Proteins of the wild-type mouse heart at 9 months (1 to 293 of 6463)

Whole heart tissue was taken from 9-month-old wild-type littermate control mice and lysed for label-free proteomics. The animals served as controls in a study of mice carrying a proofreading-deficient mitochondrial DNA polymerase (POLG D257A), which accumulate mtDNA mutations.

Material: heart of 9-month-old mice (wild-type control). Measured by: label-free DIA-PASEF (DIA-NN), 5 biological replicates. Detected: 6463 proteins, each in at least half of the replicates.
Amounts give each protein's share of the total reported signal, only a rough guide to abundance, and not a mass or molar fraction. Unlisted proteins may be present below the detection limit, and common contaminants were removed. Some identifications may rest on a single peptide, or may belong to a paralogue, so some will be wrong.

1. Myh6 – Myosin-6 — 40000 ppm
2. Atp5f1a – ATP synthase F(1) complex subunit alpha, mitochondrial — 16000 ppm
3. Aco2 – Aconitate hydratase, mitochondrial — 15000 ppm
4. Slc25a4 – ADP/ATP translocase 1 — 12000 ppm
5. Atp2a2 – Sarcoplasmic/endoplasmic reticulum calcium ATPase 2 — 12000 ppm
6. Actn2 – Alpha-actinin-2 — 11000 ppm
7. Idh2 – Isocitrate dehydrogenase [NADP], mitochondrial — 11000 ppm
8. Atp5f1b – ATP synthase F(1) complex catalytic subunit beta, mitochondrial — 11000 ppm
9. Myl2 – Myosin regulatory light chain 2, ventricular/cardiac muscle isoform — 10000 ppm
10. Mybpc3 – Myosin-binding protein C, cardiac-type — 10000 ppm
11. Mdh2 – Malate dehydrogenase, mitochondrial — 9600 ppm
12. Ckm – Creatine kinase M-type — 8400 ppm
13. Myl3 – Myosin light chain 3 — 7900 ppm
14. Hadhb – Trifunctional enzyme subunit beta, mitochondrial — 7700 ppm
15. Tpm1 – Tropomyosin alpha-1 chain — 7700 ppm
16. Ogdh – 2-oxoglutarate dehydrogenase complex component E1 — 7600 ppm
17. Ckmt2 – Creatine kinase S-type, mitochondrial — 7500 ppm
18. Tnnt2 – Troponin T, cardiac muscle — 7500 ppm
19. Cs – Citrate synthase, mitochondrial — 7200 ppm
20. Actg1 – Actin, cytoplasmic 2 — 6800 ppm
21. Pygm – Glycogen phosphorylase, muscle form — 6600 ppm
22. Gapdh – Glyceraldehyde-3-phosphate dehydrogenase — 6600 ppm
23. Hadha – Trifunctional enzyme subunit alpha, mitochondrial — 6400 ppm
24. Got2 – Aspartate aminotransferase, mitochondrial — 6200 ppm
25. Uqcrc1 – Cytochrome b-c1 complex subunit 1, mitochondrial — 6100 ppm
26. Hbbt1 – Beta-globin — 6000 ppm
27. Hba-a1 – Alpha globin 1 — 6000 ppm
28. Aldoa – Fructose-bisphosphate aldolase A — 5700 ppm
29. Fabp3 – Fatty acid-binding protein, heart — 5700 ppm
30. Acadvl – Very long-chain specific acyl-CoA dehydrogenase, mitochondrial — 5600 ppm
31. Nnt – NAD(P) transhydrogenase, mitochondrial — 5600 ppm
32. Mdh1 – Malate dehydrogenase, cytoplasmic — 5600 ppm
33. Etfb – Electron transfer flavoprotein subunit beta — 5600 ppm
34. Acadl – Long-chain specific acyl-CoA dehydrogenase, mitochondrial — 5400 ppm
35. Acadm – Medium-chain specific acyl-CoA dehydrogenase, mitochondrial — 5300 ppm
36. Got1 – Aspartate aminotransferase, cytoplasmic — 5300 ppm
37. Acaa2 – 3-ketoacyl-CoA thiolase, mitochondrial — 5100 ppm
38. Mb – Myoglobin — 5000 ppm
39. Atp5pd – ATP synthase peripheral stalk subunit d, mitochondrial — 5000 ppm
40. Ndufs1 – NADH-ubiquinone oxidoreductase 75 kDa subunit, mitochondrial — 4900 ppm
41. Pdha1 – Pyruvate dehydrogenase E1 component subunit alpha, somatic form, mitochondrial — 4800 ppm
42. Etfdh – Electron transfer flavoprotein-ubiquinone oxidoreductase, mitochondrial — 4600 ppm
43. Sdha – Succinate dehydrogenase [ubiquinone] flavoprotein subunit, mitochondrial — 4600 ppm
44. Srl – Sarcalumenin — 4600 ppm
45. Myom2 – Myomesin 2 — 4300 ppm
46. Cox5a – Cytochrome c oxidase subunit 5A, mitochondrial — 4100 ppm
47. Ldhb – L-lactate dehydrogenase B chain — 3900 ppm
48. Acsl1 – Long-chain-fatty-acid--CoA ligase 1 — 3800 ppm
49. Cox4i1 – Cytochrome c oxidase subunit 4 isoform 1, mitochondrial — 3800 ppm
50. Uqcrc2 – Cytochrome b-c1 complex subunit 2, mitochondrial — 3700 ppm
51. Ndufs2 – NADH dehydrogenase [ubiquinone] iron-sulfur protein 2, mitochondrial — 3600 ppm
52. Uqcrfs1 – Cytochrome b-c1 complex subunit Rieske, mitochondrial — 3600 ppm
53. Etfa – Electron transfer flavoprotein subunit alpha, mitochondrial — 3500 ppm
54. Actc1 – Actin, alpha cardiac muscle 1 — 3500 ppm
55. Des – Desmin — 3400 ppm
56. Pkm – Pyruvate kinase PKM — 3400 ppm
57. Tf – Serotransferrin — 3400 ppm
58. Myom1 – Myomesin-1 — 3300 ppm
59. Idh3a – Isocitrate dehydrogenase [NAD] subunit alpha, mitochondrial — 3200 ppm
60. Apoa1 – Apolipoprotein A-I — 3200 ppm
61. Eno3 – Beta-enolase — 3200 ppm
62. Cycs – Cytochrome c, somatic — 3200 ppm
63. Sdhb – Succinate dehydrogenase [ubiquinone] iron-sulfur subunit, mitochondrial — 3100 ppm
64. Eci1 – Enoyl-CoA delta isomerase 1, mitochondrial — 3100 ppm
65. Hspa8 – Heat shock cognate 71 kDa protein — 3100 ppm
66. Atp5f1c – ATP synthase F(1) complex subunit gamma, mitochondrial — 3000 ppm
67. Ndufv1 – NADH dehydrogenase [ubiquinone] flavoprotein 1, mitochondrial — 2900 ppm
68. Cpt2 – Carnitine O-palmitoyltransferase 2, mitochondrial — 2900 ppm
69. Hspd1 – 60 kDa heat shock protein, mitochondrial — 2800 ppm
70. Decr1 – 2,4-dienoyl-CoA reductase [(3E)-enoyl-CoA-producing], mitochondrial — 2800 ppm
71. Slc25a11 – Mitochondrial 2-oxoglutarate/malate carrier protein — 2800 ppm
72. Sucla2 – Succinate--CoA ligase [ADP-forming] subunit beta, mitochondrial — 2800 ppm
73. Cpt1b – Carnitine O-palmitoyltransferase 1, muscle isoform — 2700 ppm
74. Ttn – Titin — 2700 ppm
75. Slc25a3 – Solute carrier family 25 member 3 — 2700 ppm
76. Hspa9 – Stress-70 protein, mitochondrial — 2700 ppm
77. Ndufa4 – Cytochrome c oxidase subunit NDUFA4 — 2700 ppm
78. Tnnc1 – Troponin C, slow skeletal and cardiac muscles — 2600 ppm
79. Pdhb – Pyruvate dehydrogenase E1 component subunit beta, mitochondrial — 2600 ppm
80. Tnni3 – Troponin I, cardiac muscle — 2600 ppm
81. Ndufa13 – NADH dehydrogenase [ubiquinone] 1 alpha subcomplex subunit 13 — 2600 ppm
82. Ldb3 – LIM domain-binding protein 3 — 2600 ppm
83. Immt – MICOS complex subunit Mic60 — 2600 ppm
84. Ndufa9 – NADH dehydrogenase [ubiquinone] 1 alpha subcomplex subunit 9, mitochondrial — 2600 ppm
85. Atp5po – ATP synthase peripheral stalk subunit OSCP, mitochondrial — 2500 ppm
86. Pgam2 – Phosphoglycerate mutase 2 — 2500 ppm
87. Cox6b1 – Cytochrome c oxidase subunit 6B1 — 2500 ppm
88. Fh – Fumarate hydratase, mitochondrial — 2500 ppm
89. Sod2 – Superoxide dismutase [Mn], mitochondrial — 2500 ppm
90. Tpi1 – Triosephosphate isomerase — 2500 ppm
91. Dld – Dihydrolipoyl dehydrogenase, mitochondrial — 2400 ppm
92. Atp1a1 – Sodium/potassium-transporting ATPase subunit alpha-1 — 2400 ppm
93. Cyc1 – Cytochrome c1, heme protein, mitochondrial — 2300 ppm
94. Dlst – Dihydrolipoyllysine-residue succinyltransferase component of 2-oxoglutarate dehydrogenase complex, mitochondrial — 2300 ppm
95. Acat1 – Acetyl-CoA acetyltransferase, mitochondrial — 2200 ppm
96. Pygb – Glycogen phosphorylase, brain form — 2200 ppm
97. Gatd3 – Glutamine amidotransferase-like class 1 domain-containing protein 3, mitochondrial — 2200 ppm
98. Casq2 – Calsequestrin-2 — 2100 ppm
99. Bdh1 – D-beta-hydroxybutyrate dehydrogenase, mitochondrial — 2100 ppm
100. Dlat – Dihydrolipoyllysine-residue acetyltransferase component of pyruvate dehydrogenase complex, mitochondrial — 2100 ppm
101. Ndufs3 – NADH dehydrogenase [ubiquinone] iron-sulfur protein 3, mitochondrial — 2100 ppm
102. Aldh6a1 – Methylmalonate-semialdehyde/malonate-semialdehyde dehydrogenase [acylating], mitochondrial — 2100 ppm
103. Acads – Short-chain specific acyl-CoA dehydrogenase, mitochondrial — 2000 ppm
104. Cox6c – Cytochrome c oxidase subunit 6C — 2000 ppm
105. Ndufa10 – NADH dehydrogenase [ubiquinone] 1 alpha subcomplex subunit 10, mitochondrial — 2000 ppm
106. Sptan1 – Spectrin alpha chain, non-erythrocytic 1 — 2000 ppm
107. Hsp90ab1 – Heat shock protein HSP 90-beta — 2000 ppm
108. Tufm – Elongation factor Tu, mitochondrial — 1900 ppm
109. Hadh – Hydroxyacyl-coenzyme A dehydrogenase, mitochondrial — 1900 ppm
110. Acss1 – Acetyl-coenzyme A synthetase 2-like, mitochondrial — 1900 ppm
111. Pfkm – ATP-dependent 6-phosphofructokinase, muscle type — 1900 ppm
112. Vdac1 – Non-selective voltage-gated ion channel VDAC1 — 1800 ppm
113. Mtco2 – Cytochrome c oxidase subunit 2 — 1800 ppm
114. Aldh2 – Aldehyde dehydrogenase, mitochondrial — 1800 ppm
115. Anxa6 – Annexin A6 — 1800 ppm
116. Crat – Carnitine O-acetyltransferase — 1800 ppm
117. Ak1 – Adenylate kinase isoenzyme 1 — 1800 ppm
118. Prdx5 – Peroxiredoxin-5, mitochondrial — 1800 ppm
119. Lama2 – Laminin subunit alpha-2 — 1700 ppm
120. Cox5b – Cytochrome c oxidase subunit 5B, mitochondrial — 1700 ppm
121. Cox7a1 – Cytochrome c oxidase subunit 7A1, mitochondrial — 1700 ppm
122. Vim – Vimentin — 1700 ppm
123. Acot2 – Acyl-coenzyme A thioesterase 2, mitochondrial — 1600 ppm
124. Cryab – Alpha-crystallin B chain — 1600 ppm
125. Fabp4 – Fatty acid-binding protein, adipocyte — 1600 ppm
126. Ahnak – AHNAK nucleoprotein — 1600 ppm
127. Tubb4b – Tubulin beta-4B chain — 1600 ppm
128. Pzp – Pregnancy zone protein — 1600 ppm
129. Atp5pb – ATP synthase peripheral stalk subunit b, mitochondrial — 1600 ppm
130. Sptbn1 – Spectrin beta chain, non-erythrocytic 1 — 1600 ppm
131. Uqcr10 – Cytochrome b-c1 complex subunit 9 — 1600 ppm
132. Pgm1 – Phosphoglucomutase-1 — 1600 ppm
133. Idh3b – Isocitrate dehydrogenase [NAD] subunit, mitochondrial — 1600 ppm
134. Eef1a1 – Elongation factor 1-alpha 1 — 1600 ppm
135. Lrpprc – Leucine-rich PPR motif-containing protein, mitochondrial — 1600 ppm
136. Vwa8 – von Willebrand factor A domain-containing protein 8 — 1500 ppm
137. Nipsnap2 – Protein NipSnap homolog 2 — 1500 ppm
138. Uqcrb – Cytochrome b-c1 complex subunit 7 — 1500 ppm
139. Slc25a13 – Electrogenic aspartate/glutamate antiporter SLC25A13, mitochondrial — 1500 ppm
140. Ryr2 – Ryanodine receptor 2 — 1500 ppm
141. Prdx6 – Peroxiredoxin-6 — 1500 ppm
142. Hspg2 – Basement membrane-specific heparan sulfate proteoglycan core protein — 1500 ppm
143. Pgk1 – Phosphoglycerate kinase 1 — 1500 ppm
144. Ogdhl – 2-oxoglutarate dehydrogenase-like, mitochondrial — 1500 ppm
145. Slc25a5 – ADP/ATP translocase 2 — 1500 ppm
146. Vcl – Vinculin — 1400 ppm
147. Serpina1d – Alpha-1-antitrypsin 1-4 — 1400 ppm
148. Ivd – Isovaleryl-CoA dehydrogenase, mitochondrial — 1400 ppm
149. Slc25a12 – Electrogenic aspartate/glutamate antiporter SLC25A12, mitochondrial — 1400 ppm
150. Flnc – Filamin-C — 1400 ppm
151. H2az1/H2az2 – Histone H2A.Z — 1400 ppm
152. Ndrg2 – Protein NDRG2 — 1400 ppm
153. Eef2 – Elongation factor 2 — 1400 ppm
154. Pcca – Propionyl-CoA carboxylase alpha chain, mitochondrial — 1300 ppm
155. Hpx – Hemopexin — 1300 ppm
156. Myoz2 – Myozenin-2 — 1300 ppm
157. Suclg1 – Succinate--CoA ligase [ADP/GDP-forming] subunit alpha, mitochondrial — 1300 ppm
158. H4c1 – Histone H4 — 1300 ppm
159. Ndufs4 – NADH dehydrogenase [ubiquinone] iron-sulfur protein 4, mitochondrial — 1300 ppm
160. Gpi – Glucose-6-phosphate isomerase — 1300 ppm
161. Col6a3 – Collagen alpha-3(VI) chain — 1300 ppm
162. Pdlim5 – PDZ and LIM domain protein 5 — 1200 ppm
163. Samm50 – Sorting and assembly machinery component 50 homolog — 1200 ppm
164. Csrp3 – Cysteine and glycine-rich protein 3 — 1200 ppm
165. Agl – Glycogen debranching enzyme — 1200 ppm
166. Tuba4a – Tubulin alpha-4A chain — 1200 ppm
167. Echs1 – Enoyl-CoA hydratase, mitochondrial — 1200 ppm
168. Ndufa2 – NADH dehydrogenase [ubiquinone] 1 alpha subcomplex subunit 2 — 1200 ppm
169. Lgals1 – Galectin-1 — 1200 ppm
170. Vdac2 – Non-selective voltage-gated ion channel VDAC2 — 1200 ppm
171. Ldha – L-lactate dehydrogenase A chain — 1100 ppm
172. Prdx3 – Thioredoxin-dependent peroxide reductase, mitochondrial — 1100 ppm
173. Hspa5 – Endoplasmic reticulum chaperone BiP — 1100 ppm
174. Dsp – Desmoplakin — 1100 ppm
175. Nme2 – Nucleoside diphosphate kinase B — 1100 ppm
176. Phb1 – Prohibitin 1 — 1100 ppm
177. Rps27a – Ubiquitin-ribosomal protein eS31 fusion protein — 1100 ppm
178. Ech1 – Delta(3,5)-Delta(2,4)-dienoyl-CoA isomerase, mitochondrial — 1100 ppm
179. Slc25a20 – Mitochondrial carnitine/acylcarnitine carrier protein — 1100 ppm
180. Ndufs5 – NADH dehydrogenase [ubiquinone] iron-sulfur protein 5 — 1100 ppm
181. Nid1 – Nidogen-1 — 1100 ppm
182. Cd36 – Platelet glycoprotein 4 — 1100 ppm
183. Gstm1 – Glutathione S-transferase Mu 1 — 1100 ppm
184. Coq9 – Ubiquinone biosynthesis protein COQ9, mitochondrial — 1000 ppm
185. Ndufv2 – NADH dehydrogenase [ubiquinone] flavoprotein 2, mitochondrial — 1000 ppm
186. Eef1a2 – Elongation factor 1-alpha 2 — 1000 ppm
187. Plec – Plectin — 1000 ppm
188. Actn4 – Alpha-actinin-4 — 1000 ppm
189. Atp5pf – ATP synthase peripheral stalk subunit F6, mitochondrial — 1000 ppm
190. Akr1b1 – Aldo-keto reductase family 1 member B1 — 1000 ppm
191. Oxct1 – Succinyl-CoA:3-ketoacid coenzyme A transferase 1, mitochondrial — 990 ppm
192. Ndufa7 – NADH dehydrogenase [ubiquinone] 1 alpha subcomplex subunit 7 — 980 ppm
193. Pccb – Propionyl-CoA carboxylase beta chain, mitochondrial — 970 ppm
194. Ywhae – 14-3-3 protein epsilon — 970 ppm
195. H2bc7/H2bc9/H2bc4/… – Histone H2B type 1-F/J/L — 960 ppm
196. Ndufb1 – NADH dehydrogenase [ubiquinone] 1 beta subcomplex subunit 1 — 960 ppm
197. Aifm1 – Apoptosis-inducing factor 1, mitochondrial — 940 ppm
198. Ndufb5 – NADH dehydrogenase [ubiquinone] 1 beta subcomplex subunit 5, mitochondrial — 940 ppm
199. Eno1 – Alpha-enolase — 940 ppm
200. Ndufc2 – NADH dehydrogenase [ubiquinone] 1 subunit C2 — 930 ppm
201. Msn – Moesin — 930 ppm
202. Ndufs6 – NADH dehydrogenase [ubiquinone] iron-sulfur protein 6, mitochondrial — 920 ppm
203. Hsdl2 – Hydroxysteroid dehydrogenase-like protein 2 — 910 ppm
204. Dync1h1 – Cytoplasmic dynein 1 heavy chain 1 — 910 ppm
205. Adprhl1 – Inactive ADP-ribosyltransferase ARH2 — 900 ppm
206. Ndufs7 – NADH dehydrogenase [ubiquinone] iron-sulfur protein 7, mitochondrial — 900 ppm
207. Pebp1 – Phosphatidylethanolamine-binding protein 1 — 900 ppm
208. Uqcrq – Cytochrome b-c1 complex subunit 8 — 890 ppm
209. Hk2 – Hexokinase-2 — 880 ppm
210. Mtnd1 – NADH-ubiquinone oxidoreductase chain 1 — 880 ppm
211. Actb – Actin, cytoplasmic 1 — 870 ppm
212. Ttr – Transthyretin — 870 ppm
213. Prdx1 – Peroxiredoxin-1 — 870 ppm
214. Selenbp1 – Methanethiol oxidase — 870 ppm
215. Atp1b1 – Sodium/potassium-transporting ATPase subunit beta-1 — 860 ppm
216. Phb2 – Prohibitin-2 — 850 ppm
217. C3 – Complement C3 — 850 ppm
218. Fga – Fibrinogen alpha chain — 850 ppm
219. Fth1 – Ferritin heavy chain — 840 ppm
220. Uqcrh – Cytochrome b-c1 complex subunit 6, mitochondrial — 840 ppm
221. Hspb1 – Heat shock protein beta-1 — 840 ppm
222. Gsto1 – Glutathione S-transferase omega-1 — 840 ppm
223. Opa1 – Dynamin-like GTPase OPA1, mitochondrial — 840 ppm
224. Ndufa12 – NADH dehydrogenase [ubiquinone] 1 alpha subcomplex subunit 12 — 840 ppm
225. Mccc1 – Methylcrotonoyl-CoA carboxylase subunit alpha, mitochondrial — 830 ppm
226. Mccc2 – Methylcrotonoyl-CoA carboxylase beta chain, mitochondrial — 830 ppm
227. Hrc – Histidine rich calcium binding protein — 830 ppm
228. Ndufab1 – Acyl carrier protein, mitochondrial — 830 ppm
229. Atp5mg – ATP synthase F(0) complex subunit g, mitochondrial — 830 ppm
230. Ndufb10 – NADH dehydrogenase [ubiquinone] 1 beta subcomplex subunit 10 — 830 ppm
231. Bag3 – BAG family molecular chaperone regulator 3 — 820 ppm
232. Prdx2 – Peroxiredoxin-2 — 820 ppm
233. Ephx2 – Bifunctional epoxide hydrolase 2 — 820 ppm
234. Lamc1 – Laminin subunit gamma-1 — 800 ppm
235. Acad10 – Acyl-CoA dehydrogenase family member 10 — 800 ppm
236. Vcp – Transitional endoplasmic reticulum ATPase — 800 ppm
237. Ndufa8 – NADH dehydrogenase [ubiquinone] 1 alpha subcomplex subunit 8 — 790 ppm
238. Ppia – Peptidyl-prolyl cis-trans isomerase A — 790 ppm
239. Atp5me – ATP synthase F(0) complex subunit e, mitochondrial — 780 ppm
240. Ndufb4 – NADH dehydrogenase [ubiquinone] 1 beta subcomplex subunit 4 — 780 ppm
241. Hibch – 3-hydroxyisobutyryl-CoA hydrolase, mitochondrial — 780 ppm
242. Pln – Phospholamban — 780 ppm
243. Ndufb6 – NADH dehydrogenase [ubiquinone] 1 beta subcomplex subunit 6 — 780 ppm
244. Ndufs8 – NADH dehydrogenase [ubiquinone] iron-sulfur protein 8, mitochondrial — 770 ppm
245. Cltc – Clathrin heavy chain 1 — 760 ppm
246. Aldh4a1 – Delta-1-pyrroline-5-carboxylate dehydrogenase, mitochondrial — 760 ppm
247. Serpina3k – Serine protease inhibitor A3K — 750 ppm
248. Ehd2 – EH domain-containing protein 2 — 750 ppm
249. Idh3g – Isocitrate dehydrogenase [NAD] subunit gamma 1, mitochondrial — 750 ppm
250. Trim72 – Tripartite motif-containing protein 72 — 740 ppm
251. Cisd1 – CDGSH iron-sulfur domain-containing protein 1 — 740 ppm
252. Lmna – Prelamin-A/C — 740 ppm
253. Ndufb8 – NADH dehydrogenase [ubiquinone] 1 beta subcomplex subunit 8, mitochondrial — 720 ppm
254. Dmd – Dystrophin — 720 ppm
255. Nme1 – Nucleoside diphosphate kinase A — 700 ppm
256. Macrod1 – ADP-ribose glycohydrolase MACROD1 — 690 ppm
257. Hspe1 – 10 kDa heat shock protein, mitochondrial — 690 ppm
258. Cavin1 – Caveolae-associated protein 1 — 680 ppm
259. Auh – Methylglutaconyl-CoA hydratase, mitochondrial — 680 ppm
260. Ndufv3 – NADH dehydrogenase [ubiquinone] flavoprotein 3, mitochondrial — 660 ppm
261. Dhrs4 – Dehydrogenase/reductase SDR family member 4 — 660 ppm
262. Bcat2 – Branched-chain-amino-acid aminotransferase, mitochondrial — 660 ppm
263. Crip2 – Cysteine-rich protein 2 — 660 ppm
264. Serpina1a – Alpha-1-antitrypsin 1-1 — 660 ppm
265. Trap1 – Heat shock protein 75 kDa, mitochondrial — 650 ppm
266. Pdk2 – [Pyruvate dehydrogenase (acetyl-transferring)] kinase isozyme 2, mitochondrial — 640 ppm
267. Glud1 – Glutamate dehydrogenase 1, mitochondrial — 640 ppm
268. Myh9 – Myosin-9 — 640 ppm
269. Atp5f1e – ATP synthase F(1) complex subunit epsilon, mitochondrial — 640 ppm
270. Lamb1 – Laminin subunit beta-1 — 640 ppm
271. Hsd17b10 – 3-hydroxyacyl-CoA dehydrogenase type-2 — 630 ppm
272. Bsg – Basigin — 630 ppm
273. Coq8a – Atypical kinase COQ8A, mitochondrial — 630 ppm
274. Hspb6 – Heat shock protein beta-6 — 630 ppm
275. Cox7c – Cytochrome c oxidase subunit 7C, mitochondrial — 620 ppm
276. Flna – Filamin-A — 620 ppm
277. Col6a2 – Collagen alpha-2(VI) chain — 620 ppm
278. Lonp1 – Lon protease homolog, mitochondrial — 610 ppm
279. Actn1 – Alpha-actinin-1 — 610 ppm
280. Iars2 – Isoleucine--tRNA ligase, mitochondrial — 610 ppm
281. Col6a1 – Collagen alpha-1(VI) chain — 600 ppm
282. Mug1 – Murinoglobulin-1 — 600 ppm
283. Ugp2 – UTP--glucose-1-phosphate uridylyltransferase — 600 ppm
284. Gstk1 – Glutathione S-transferase kappa 1 — 600 ppm
285. Vdac3 – Non-selective voltage-gated ion channel VDAC3 — 590 ppm
286. Apoa4 – Apolipoprotein A-IV — 590 ppm
287. Fam162a – Protein FAM162A — 590 ppm
288. Cdh2 – Cadherin-2 — 590 ppm
289. Anxa2 – Annexin A2 — 580 ppm
290. Ndufb9 – NADH dehydrogenase [ubiquinone] 1 beta subcomplex subunit 9 — 580 ppm
291. Sod1 – Superoxide dismutase [Cu-Zn] — 580 ppm
292. Pdhx – Pyruvate dehydrogenase protein X component, mitochondrial — 570 ppm
293. Lamb2 – Laminin subunit beta-2 — 570 ppm

The most abundant proteins are cardiac contractile components such as myosin-6, alpha-actinin-2, the ventricular regulatory light chain and cardiac myosin-binding protein C. They sit alongside ATP synthase subunits, TCA cycle enzymes and fatty acid oxidation enzymes, which reflects the heart's heavy reliance on mitochondrial energy production. Hemoglobin chains and albumin come from blood retained in the tissue.